Translation machinery-associated protein 17 (TMA17) in Saccharomyces cerevisiae [Q12513]

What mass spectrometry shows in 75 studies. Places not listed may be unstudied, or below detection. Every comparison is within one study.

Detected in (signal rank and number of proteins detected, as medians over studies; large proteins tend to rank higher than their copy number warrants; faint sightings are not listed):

- colonies: #120 of 2500 (1 study)
- meiotic cells: #260 of 2600 (1 study)
- cultured cells: #890 of 3300 (68 studies, middle half 440 to 1500)

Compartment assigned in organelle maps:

- cytosol: yeast cells

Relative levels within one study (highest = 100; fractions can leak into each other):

- fractions of cultured cells: 30 kDa filter retentate 100, 50 kDa filter retentate 71, 100 kDa filter retentate 36
- fractions of cultured cells: cytosol 100, 78,000 g pellet 48, 1,000 g pellet 21, 12,000 g pellet 11, down to 6,000 g pellet 9

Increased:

- tunicamycin (4 h) vs untreated [wild-type Saccharomyces cerevisiae cells grown in SCD medium]: 8-fold (n=4)
- tunicamycin (2 h) vs untreated [wild-type Saccharomyces cerevisiae cells grown in SCD medium]: 1.8-fold (n=4)
- rpn4 deletion vs wild type, both untreated [wild-type Saccharomyces cerevisiae cells grown in SCD medium]: 2.4-fold (n=4)
- tunicamycin (4 h) vs untreated, in rpn4 deletion cells [wild-type Saccharomyces cerevisiae cells grown in SCD medium]: 3.9-fold (n=4)
- 37 °C for 30 min vs 25 °C [soluble fraction of Saccharomyces cerevisiae cultures]: 2.9-fold (n=6)
- 42 °C for 30 min vs 25 °C [soluble fraction of Saccharomyces cerevisiae cultures]: 2.3-fold (n=6)
- ups1Δ vs wild type [Saccharomyces cerevisiae cells grown in synthetic complete glucose medium]: 2.1-fold (n=4)
- 42 °C for 60 min vs 25 °C, wild type [Saccharomyces cerevisiae cells]: 13-fold (n=3)
- 2 h glycerol at 37°C vs glucose, wild type [Saccharomyces cerevisiae BY4741 cells]: 7.8-fold (n=4)
- desiccated and rehydrated soluble fraction vs total lysate [clarified lysate of Saccharomyces cerevisiae BY4742 cells from log-phase culture]: 2.3-fold (n=3)
- 8 mM DTT (2 h) vs untreated [whole-cell homogenate of Saccharomyces cerevisiae (strain SSY122) cells grown in SCD medium]: 2.1-fold (n=3)
- 2 ug/ml tunicamycin (3 h) vs untreated [whole-cell homogenate of Saccharomyces cerevisiae (strain SSY122) cells grown in SCD medium]: 4.1-fold (n=3)
- PSD1 overexpression import stress vs no stress [whole-cell lysates of W303 yeast expressing V5-Pdr3]: 1.6-fold (n=3)
- oleate vs glucose as carbon source [whole cells of Saccharomyces cerevisiae strain BY4741]: 1.5-fold (n=4)
- prior heat shock vs no heat shock, 1 h glucose starvation [haploid Saccharomyces cerevisiae cells grown in SCD medium]: 3.8-fold (n=4)
- prior heat shock vs no heat shock, 20 h glucose starvation [haploid Saccharomyces cerevisiae cells grown in SCD medium]: 3.5-fold (n=4)

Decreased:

- psr1 psr2 double deletion vs wild type [Saccharomyces cerevisiae P1 strain colonies grown 4 days on GMA medium]: 1.5-fold (n=3)
- 46 °C for 30 min vs 25 °C [soluble fraction of Saccharomyces cerevisiae cultures]: 2.5-fold (n=3)
- Zeocin vs untreated, in arp8 deletion cells [whole-cell extract of alpha-factor G1-arrested Saccharomyces cerevisiae cells]: 1.5-fold (n=3)
- Hsf1 depletion with Msn2/Msn4 deletion vs wild type, at 42 °C for 60 min [Saccharomyces cerevisiae cells]: 13-fold (n=3)
- 2 h recovery vs YPE growth, wild type [Saccharomyces cerevisiae cells]: 3.1-fold (n=3)
- rrp6 deletion vs wild type, both naive [Saccharomyces cerevisiae BY4741 rrp6 deletion cells vs Saccharomyces cerevisiae BY4741 wild-type cells]: 1.6-fold (n=4)
- atg13 deletion vs wild type, both under nitrogen starvation [Saccharomyces cerevisiae W303-derived yeast cells]: 2.1-fold (n=3)
- atg13 pho81 double deletion vs wild type, both under nitrogen starvation [Saccharomyces cerevisiae W303-derived yeast cells]: 2-fold (n=3)

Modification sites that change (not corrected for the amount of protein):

- S68 phosphorylation (Q12513): nocodazole mitotic arrest (90 min) vs early S-phase (30 min) after release from G1 [W303 Saccharomyces cerevisiae cells synchronized in G1 with alpha factor and released]: 1.5-fold higher (n=3)
- S68 phosphorylation (Q12513): starvation vs exponential growth [Saccharomyces cerevisiae BY4741 cells]: 5.7-fold higher (n=2)